**Proteome of human urinary extracellular vesicles after one day of storage at 4 °C (rows 1–384 of 769)**

Extracellular vesicles were isolated from urine given by three healthy adult volunteers. The urine was kept at 4 °C without preservative for one day before processing. The study asks whether delayed processing, as happens with home collection, alters the vesicle proteome. The proteins were measured by label-free data-independent acquisition mass spectrometry.

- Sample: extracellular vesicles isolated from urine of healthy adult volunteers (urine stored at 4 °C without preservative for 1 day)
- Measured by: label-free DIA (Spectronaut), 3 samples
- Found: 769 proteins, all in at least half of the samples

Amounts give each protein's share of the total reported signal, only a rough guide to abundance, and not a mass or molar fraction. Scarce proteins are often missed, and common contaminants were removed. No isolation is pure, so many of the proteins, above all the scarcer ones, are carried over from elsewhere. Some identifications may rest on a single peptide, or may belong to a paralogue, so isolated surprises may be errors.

1. SPP1: 7.4%
2. CFD: 6%, detected in 2 of 3
3. APOD: 4.8%
4. MINPP1: 4.5%
5. UMOD: 4.2%
6. IGKC: 4.2%
7. CD44: 3.4%
8. ANGPTL3: 2%
9. AXL: 1.9%
10. KLK1: 1.6%
11. PSAP: 1.2%
12. IGHA1: 1%
13. VMO1: 1%
14. VASN: 0.92%
15. A1BG: 0.86%
16. MADCAM1: 0.84%
17. LGALS3BP: 0.84%
18. CPN2: 0.82%
19. KNG1: 0.81%
20. GM2A: 0.78%
21. AMBP: 0.76%
22. SDC1: 0.75%
23. CSF1: 0.73%
24. MASP2: 0.71%
25. CD14: 0.69%
26. FBLN2: 0.67%, detected in 2 of 3
27. HEG1: 0.66%
28. SDCBP: 0.56%
29. PSCA: 0.55%, detected in 2 of 3
30. Immunoglobulin kappa light chain (P0DOX7): 0.55%
31. F2: 0.54%
32. LRG1: 0.54%
33. MMRN2: 0.52%
34. IGHG2: 0.51%
35. SERPINA1: 0.48%
36. SERPINA5: 0.48%
37. LUM: 0.46%
38. EGF: 0.46%
39. NAPSA: 0.46%
40. IGKV3-20: 0.44%
41. PGA4/PGA3/PGA5: 0.41%
42. SLURP2/LYNX1: 0.4%
43. CUBN: 0.35%
44. CD248: 0.34%
45. Immunoglobulin alpha-2 heavy chain (P0DOX2): 0.33%
46. CLU: 0.33%
47. IGKV3D-11/IGKV3-11: 0.33%
48. AZU1: 0.33%, detected in 2 of 3
49. PTMA: 0.33%
50. PRG2: 0.32%
51. AHSG: 0.32%
52. SERPINA6: 0.31%
53. IGKV2-28/IGKV2-40/IGKV2D-40/…: 0.31%
54. IL18BP: 0.3%
55. SERPINA3: 0.3%
56. ASAH1: 0.29%
57. PROZ: 0.28%
58. CTSD: 0.27%
59. IGHG4: 0.27%
60. IGLC2/IGLC3: 0.26%
61. PIK3IP1: 0.25%
62. PGLS: 0.25%
63. COL15A1: 0.25%
64. IGHG3: 0.24%
65. NID1: 0.24%
66. TPP1: 0.24%
67. GLB1: 0.24%
68. LMAN2: 0.24%
69. SDC4: 0.23%
70. SERPING1: 0.22%
71. DPT: 0.22%, detected in 2 of 3
72. ENO2: 0.22%
73. IGLL5: 0.21%
74. SNAP23: 0.21%
75. NGFR: 0.2%
76. MUC1: 0.2%
77. ITFG1: 0.2%
78. DDAH2: 0.19%
79. LRP2: 0.19%
80. PODXL: 0.19%
81. GSN: 0.18%
82. GAPDH: 0.18%
83. GGH: 0.18%
84. ACTB: 0.18%
85. GSTA2: 0.17%, detected in 2 of 3
86. PCDH12: 0.17%
87. IGKV1D-33/IGKV1-33: 0.16%
88. NAGLU: 0.16%
89. PRSS8: 0.16%
90. COL6A1: 0.16%
91. BGN: 0.16%
92. MAN1A1: 0.16%
93. BTN2A2: 0.16%
94. SLC3A2: 0.16%
95. DAG1: 0.16%, detected in 2 of 3
96. UBB/UBC/RPS27A/…: 0.15%
97. FGA: 0.15%
98. APEH: 0.15%
99. QPCT: 0.15%
100. IGKV3-15: 0.15%
101. IGHG1: 0.15%
102. PIGR: 0.15%
103. PGLYRP2: 0.14%
104. CDH11: 0.14%
105. DNASE1: 0.14%
106. MXRA8: 0.14%
107. GSTA1: 0.14%
108. ALB: 0.14%
109. BNC2: 0.14%
110. VNN1: 0.14%
111. IFI30: 0.13%, detected in 2 of 3
112. PCDH1: 0.13%
113. ACAN: 0.13%
114. SOD3: 0.13%
115. ROBO4: 0.13%
116. ISLR: 0.13%
117. CTSA: 0.12%, detected in 2 of 3
118. DPEP1: 0.12%
119. FUCA2: 0.12%
120. CDH13: 0.12%
121. DPP7: 0.12%
122. CDH15: 0.12%, detected in 2 of 3
123. RNASE2: 0.12%, detected in 2 of 3
124. PLD3: 0.12%
125. RBP4: 0.12%
126. PGLYRP1: 0.11%
127. PVR: 0.11%
128. DSC2: 0.11%
129. MUC20: 0.11%, detected in 2 of 3
130. CTSB: 0.11%, detected in 2 of 3
131. LDHB: 0.11%
132. CP: 0.11%
133. CD59: 0.11%
134. GGT1: 0.11%
135. OAF: 0.11%
136. HSPA6: 0.11%
137. EFEMP1: 0.1%
138. SERPINB1: 0.1%
139. CSPG4: 0.1%
140. MPST: 0.1%
141. H2AC4/H2AC25/H2AC6: 0.099%
142. SUSD2: 0.099%
143. SLITRK1: 0.099%
144. LDLR: 0.099%
145. BHMT2: 0.099%
146. ASS1: 0.097%
147. C1RL: 0.097%
148. HBB: 0.097%
149. GPX3: 0.096%
150. JCHAIN: 0.095%
151. CHMP5: 0.095%
152. ABHD14B: 0.095%
153. CDH1: 0.094%
154. GP2: 0.094%, detected in 2 of 3
155. NUTF2: 0.094%, detected in 2 of 3
156. PDCD1LG2: 0.093%, detected in 2 of 3
157. VTN: 0.093%
158. SERPINA4: 0.09%
159. CETP: 0.09%
160. NECTIN2: 0.088%
161. CDHR2: 0.088%
162. EEF1A1/EEF1A1P5: 0.087%
163. LTBP2: 0.086%, detected in 2 of 3
164. RARRES1: 0.086%
165. GC: 0.086%
166. CKB: 0.086%
167. IGHM: 0.085%
168. HBA1: 0.085%
169. PTGDS: 0.085%
170. HEXA: 0.084%
171. COL18A1: 0.084%
172. ARSA: 0.083%
173. CAND1: 0.081%, detected in 2 of 3
174. OLFM4: 0.08%
175. LDHA: 0.08%
176. CTSC: 0.08%, detected in 2 of 3
177. OMD: 0.079%, detected in 2 of 3
178. PI16: 0.079%
179. PAPPA2: 0.079%
180. ALDOB: 0.079%
181. PCDHGC3: 0.078%
182. KRT8: 0.077%, detected in 2 of 3
183. APP: 0.075%
184. CPE: 0.074%
185. COL6A2: 0.074%
186. DPP4: 0.073%
187. IST1: 0.072%
188. SCPEP1: 0.072%
189. SFN: 0.071%
190. GPC3: 0.071%
191. KRT18: 0.071%, detected in 2 of 3
192. ALDH1A1: 0.07%
193. C4B: 0.07%
194. IGFALS: 0.07%
195. CTSL: 0.069%
196. ACY1: 0.069%
197. FN1: 0.068%
198. EFEMP2: 0.068%
199. HSPB1: 0.068%
200. APOA4: 0.067%
201. APOA1: 0.066%
202. MCAM: 0.065%
203. CDH6: 0.065%
204. ITIH4: 0.065%
205. VPS9D1: 0.064%, detected in 2 of 3
206. EZR: 0.063%
207. GPC1: 0.062%
208. BTD: 0.062%, detected in 2 of 3
209. APOE: 0.062%
210. ACP3: 0.062%
211. AOC1: 0.061%
212. BHMT: 0.061%
213. TMEM256: 0.061%
214. ALDH2: 0.059%
215. CD9: 0.059%
216. LCAT: 0.059%
217. GAS6: 0.059%
218. DCN: 0.058%
219. DSP: 0.057%
220. B3GNT2: 0.057%, detected in 2 of 3
221. GUSB: 0.057%
222. GPRC5C: 0.056%
223. PDGFRB: 0.056%
224. AKR1A1: 0.056%
225. CNDP2: 0.056%
226. B4GAT1: 0.056%
227. PKM: 0.055%
228. SYPL1: 0.055%
229. ANXA11: 0.055%
230. PHGDH: 0.055%, detected in 2 of 3
231. CDH19: 0.054%
232. ANPEP: 0.054%
233. AGT: 0.054%
234. CTSZ: 0.054%, detected in 2 of 3
235. HSPG2: 0.053%
236. MEGF8: 0.053%
237. CALR: 0.053%
238. ANTXR1: 0.052%
239. SORD: 0.052%
240. CD63: 0.052%
241. GSTP1: 0.051%, detected in 2 of 3
242. OGN: 0.051%, detected in 2 of 3
243. H2BC12/H2BC12L/H2BC5/…: 0.05%
244. HLA-B: 0.05%
245. BPIFB2: 0.05%
246. SERPINA7: 0.05%
247. ENO1: 0.05%
248. FCGBP: 0.049%
249. SERPINC1: 0.049%
250. C4A: 0.049%
251. NEU1: 0.048%, detected in 2 of 3
252. CPQ: 0.048%
253. CBR1: 0.048%
254. ZG16B: 0.048%
255. COMT: 0.048%, detected in 2 of 3
256. CSE1L: 0.047%
257. SORL1: 0.047%
258. VDAC1: 0.046%
259. LAMP1: 0.046%, detected in 2 of 3
260. SERPINF2: 0.046%
261. CPVL: 0.045%, detected in 2 of 3
262. SGSH: 0.045%, detected in 2 of 3
263. CANX: 0.045%
264. PGK1: 0.045%
265. YWHAZ: 0.045%
266. PLG: 0.045%
267. FGL2: 0.045%
268. WDR1: 0.044%
269. S100A6: 0.044%
270. C9: 0.044%
271. MME: 0.044%
272. CROCC: 0.044%, detected in 2 of 3
273. CNTN1: 0.043%
274. ARSB: 0.043%, detected in 2 of 3
275. RPE: 0.043%, detected in 2 of 3
276. CHL1: 0.042%, detected in 2 of 3
277. CALM1/CALM2/CALM3: 0.042%
278. PROM2: 0.042%
279. GSTM3: 0.042%
280. GLG1: 0.042%
281. EIF6: 0.042%
282. P4HB: 0.042%
283. HYAL1: 0.041%
284. SPARCL1: 0.041%, detected in 2 of 3
285. MDH1: 0.041%
286. SHMT1: 0.041%
287. PRDX6: 0.041%
288. GPRC5B: 0.041%, detected in 2 of 3
289. GPD1: 0.041%
290. TPI1: 0.04%
291. FCER2: 0.04%, detected in 2 of 3
292. FABP5: 0.04%
293. AMY1A: 0.04%
294. VTA1: 0.04%
295. CA2: 0.04%
296. MELTF: 0.04%
297. CHMP2A: 0.04%
298. LGALS9/LGALS9B/LGALS9C: 0.04%, detected in 2 of 3
299. SLC12A1: 0.04%
300. NHERF1: 0.039%
301. SPOCK2: 0.039%
302. NUCB1: 0.038%
303. PCK1: 0.038%
304. IGLV1-47: 0.038%, detected in 2 of 3
305. RAB5C: 0.038%
306. FTCD: 0.038%
307. CRYM: 0.038%
308. COL6A3: 0.038%
309. ATP6AP2: 0.037%, detected in 2 of 3
310. SORT1: 0.037%, detected in 2 of 3
311. ACP2: 0.037%, detected in 2 of 3
312. PSMB7: 0.037%
313. ATP6V1H: 0.037%
314. VCL: 0.037%
315. CDC42: 0.037%
316. ATP6AP1: 0.037%
317. FAT4: 0.036%
318. SMPD1: 0.036%
319. RNH1: 0.036%
320. CTSH: 0.036%, detected in 2 of 3
321. HSP90AB1: 0.036%
322. SERPINF1: 0.036%
323. FSTL1: 0.035%
324. KHK: 0.035%
325. RAC1: 0.035%
326. VPS4B: 0.035%
327. CEL: 0.035%
328. DDAH1: 0.035%
329. PGAM1: 0.035%
330. C3: 0.034%
331. A2M: 0.034%
332. APOA2: 0.034%, detected in 2 of 3
333. PEBP1: 0.034%
334. PROM1: 0.034%
335. CD55: 0.034%
336. VPS4A: 0.034%
337. CLIC1: 0.034%, detected in 2 of 3
338. BCAM: 0.033%
339. PRDX2: 0.033%
340. HSPA8: 0.033%
341. CLEC3B: 0.033%, detected in 2 of 3
342. H4C1: 0.033%, detected in 2 of 3
343. CDHR5: 0.032%
344. NAPRT: 0.032%
345. HSP90AA1: 0.032%
346. PTPRS: 0.032%
347. GRHPR: 0.032%
348. APRT: 0.032%, detected in 2 of 3
349. GNS: 0.032%, detected in 2 of 3
350. EPHB4: 0.031%
351. GLA: 0.031%, detected in 2 of 3
352. THBS1: 0.031%
353. ANXA1: 0.031%
354. MAN1C1: 0.031%
355. CPM: 0.031%
356. IGKV4-1: 0.031%, detected in 2 of 3
357. TKFC: 0.031%, detected in 2 of 3
358. THY1: 0.031%, detected in 2 of 3
359. KLK3: 0.031%, detected in 2 of 3
360. YWHAG: 0.03%
361. CMBL: 0.03%, detected in 2 of 3
362. L1CAM: 0.03%, detected in 2 of 3
363. BROX: 0.03%
364. ACE: 0.03%
365. GNB2: 0.03%
366. H3C1/H3-3A/H3-4/…: 0.03%, detected in 2 of 3
367. SDF4: 0.03%
368. PRDX1: 0.03%
369. CFL1: 0.029%
370. IDH1: 0.029%
371. SLC12A3: 0.029%
372. CDH16: 0.028%, detected in 2 of 3
373. PLSCR1: 0.028%
374. CHMP1B: 0.028%
375. PPT1: 0.028%, detected in 2 of 3
376. DDC: 0.028%, detected in 2 of 3
377. LRRC15: 0.028%
378. HMCN1: 0.028%
379. CFB: 0.028%
380. ADH5: 0.028%
381. PGD: 0.028%
382. RALA: 0.028%, detected in 2 of 3
383. TXN: 0.028%
384. DDR1: 0.027%

Kidney- and urinary-tract-derived proteins rank high, including osteopontin, uromodulin, kallikrein-1, epidermal growth factor precursor and cubilin, alongside the vesicle marker syntenin-1 and CD44. Many plasma-derived proteins such as complement factor D, alpha-1B-glycoprotein, kininogen and immunoglobulins also rank high. Vesicle preparations from urine commonly co-isolate abundant soluble urinary proteins, so not every protein here is vesicle cargo.